# Rattus norvegicus Sh3glb2 (Endophilin-B2) [Q5PPJ9]

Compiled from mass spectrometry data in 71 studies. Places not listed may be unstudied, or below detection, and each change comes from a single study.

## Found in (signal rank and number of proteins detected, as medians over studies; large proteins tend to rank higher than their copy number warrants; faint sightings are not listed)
- medial prefrontal cortex | #140 of 4500 (1 study)
- cerebellum molecular layer | #230 of 5100 (1 study)
- visual cortex | #170 of 1900 (1 study)
- cerebellar white matter | #320 of 4900 (1 study)
- nucleus accumbens | #480 of 5900 (2 studies, 250 to 710)
- neocortex | #390 of 3300 (1 study)
- hippocampus | #460 of 4200 (10 studies, middle half 400 to 550)
- trigeminal ganglion | #550 of 4800 (1 study)
- lateral septum | #610 of 3800 (1 study)
- neurointermediate lobe of pituitary | #860 of 7400 (2 studies, 840 to 870)
- medial amygdala | #720 of 4500 (1 study)
- spinal cord | #800 of 5500 (4 studies, 520 to 1600)
- spinal dorsal horn | #470 of 1700 (1 study)
- brain | #680 of 3200 (9 studies, middle half 340 to 740)
- cortical neurons | #860 of 4700 (1 study)
- frontal cortex | #1400 of 5800 (2 studies, 390 to 2400)
- cultured neuronal cells | #1600 of 6300 (1 study)
- left atrium | #1600 of 5600 (1 study)
- right ventricle | #1600 of 5300 (1 study)
- left ventricle | #1600 of 5400 (1 study)
- lung | #2000 of 7600 (2 studies, 1700 to 2200)
- C6 cells | #830 of 1300 (1 study)
- right atrium | #1700 of 5700 (1 study)
- PC12 cells | #1400 of 3600 (3 studies, 640 to 1600)
- oligodendrocyte precursor cells | #1400 of 3400 (1 study)
- cochlea | #1100 of 2000 (1 study)
- INS-1E cells | #2500 of 10000 (1 study)
- cardiomyocytes | #1600 of 4000 (1 study)
- liver | #2000 of 4600 (3 studies, 560 to 4400)
- INS-1 832/13 cells | #1800 of 3200 (1 study)
- heart left ventricle | #2200 of 3400 (3 studies, 1700 to 2200)
- heart | #2700 of 4500 (6 studies, 790 to 3100)
- testis | #3000 of 5600 (1 study)
- kidney | #3500 of 7300 (3 studies, 2800 to 3800)
- astrocytes | #2500 of 3700 (1 study)
- Sertoli cells | #2900 of 4400 (1 study)
- NR8383 cells | #4100 of 6000 (1 study)
- primitive heart tube | #4600 of 7100 (1 study)
- heart primordium | #4900 of 7200 (1 study)

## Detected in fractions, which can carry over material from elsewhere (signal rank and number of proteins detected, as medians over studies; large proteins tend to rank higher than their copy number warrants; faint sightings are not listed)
- brain, synaptic vesicles | #150 of 3200 (1 study)
- cultured neurons, membranes | #310 of 2300 (1 study)
- hippocampus, synaptoneurosomes | #520 of 3800 (1 study)
- prefrontal cortex, synaptosomes | #380 of 1800 (1 study)
- striatum, membranes | #520 of 2400 (1 study)
- hippocampus, synaptosomes | #500 of 2100 (1 study)
- INS-1E cells, cytoplasm | #1500 of 6800 (1 study)

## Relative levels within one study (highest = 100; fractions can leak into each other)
- brain 100, heart 11, lung 7, spleen 6, down to kidney 4
- lung 100, kidney 70, testis 66, skeletal muscle 39
- fractions of INS-1E cells: cytoplasm 100, whole 48, nucleus 9, membranes 9

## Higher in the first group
- angiotumoroid (tumor cells plus microvascular fragments) vs microvascular fragment spheroid, in angiotumoroids of primary rat breast tumor cells co-cultured with adipose-derived microvascular fragments in low-attachment culture vs spheroids of rat adipose-derived microvascular fragments grown in low-attachment culture: 1.7x (n=4)
- 3 days of differentiation vs undifferentiated myoblasts, in membrane-enriched fraction of rat L6 myoblast cell line differentiated into myotubes: 1.8x (n=3)
- 7-day myotubes vs undifferentiated myoblasts, in membrane-enriched fraction of rat L6 myoblast cell line differentiated into myotubes: 2x (n=3)

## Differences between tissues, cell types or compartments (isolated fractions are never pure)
- synaptic vesicle fraction vs synaptosome fraction, in Rattus norvegicus brain: 2.2x lower (n=3)
- brain vs liver, in Rattus norvegicus: quantified only in brain (n=3)
- cytoplasm vs total lysate, in Rattus norvegicus INS-1E cells: 1.6x higher (n=3)
- membrane fraction vs total lysate, in Rattus norvegicus INS-1E cells: 6.5x lower (n=3)
- nucleus vs total lysate, in Rattus norvegicus INS-1E cells: 5.2x lower (n=3)
- liver vs brain, in Rattus norvegicus: 19x lower (n=8, technical repeats)